## LOC100281971, 60S ribosomal protein L7-1, Zea mays

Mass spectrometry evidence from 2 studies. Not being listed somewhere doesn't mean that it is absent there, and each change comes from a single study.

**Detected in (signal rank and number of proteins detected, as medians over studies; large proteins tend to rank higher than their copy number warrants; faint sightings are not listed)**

leaf [rank 1000 of 1500 (1 study)]

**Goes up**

water stress vs well-watered — leaves of drought-tolerant popcorn inbred line L71 (Zea mays var. everta) — quantified only in tolerant stressed (n=3)

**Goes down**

water stress vs well-watered — leaves of drought-sensitive popcorn inbred line L61 (Zea mays var. everta) — quantified only in sensitive irrigated (n=3)